## Act79B (Actin, larval muscle) in Drosophila melanogaster

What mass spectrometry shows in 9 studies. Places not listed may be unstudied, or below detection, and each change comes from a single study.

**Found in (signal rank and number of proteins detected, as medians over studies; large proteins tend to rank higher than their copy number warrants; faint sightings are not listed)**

larva [#47 of 5000 (1 study)]
whole body [#70 of 4900 (2 studies, 15 to 120)]
prepupa [#150 of 6900 (1 study)]
flight muscle [#160 of 2200 (1 study)]
head [#440 of 4600 (4 studies, 43 to 1200)]
male accessory gland [#480 of 1500 (1 study)]

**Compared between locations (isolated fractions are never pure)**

Drosophila melanogaster | jump muscle vs flight muscle | 2.2× higher (n=2)